apaG – Protein ApaG, Escherichia coli

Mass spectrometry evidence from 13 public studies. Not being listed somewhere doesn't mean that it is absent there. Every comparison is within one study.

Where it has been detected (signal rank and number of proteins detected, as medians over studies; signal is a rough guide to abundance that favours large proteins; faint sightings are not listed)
• biofilm | no. 580 of 2400 (1 study)
• cultured cells | no. 970 of 2200 (10 studies, middle half 870 to 1300)
• cultured cells (Escherichia coli with Escherichia phage hildybeyeler) | no. 1000 of 2400 (1 study)

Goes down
• ssrA deletion vs wild type, mid-log in LB — Escherichia coli MG1655 cultures — 1.7× (n=3)
• norvaline added vs no addition, editing-deficient IleRS with clpB deletion — Escherichia coli K-12 cells — 3.3× (n=4)
• hfq deletion vs wild type — Escherichia coli K-12 MG1655 cells grown in Gutnick minimal medium and nitrogen-starved for 24 h — 2× (n=3)
• nitroxoline-resistant mutant M7 vs wild type — Escherichia coli ATCC 25922 grown to early stationary phase in Mueller-Hinton broth — 1.6× (n=4)
• corramycin (0.125x MIC) vs DMSO — Escherichia coli ATCC 25922 cells grown in LB to early stationary phase — 2.7× (n=4)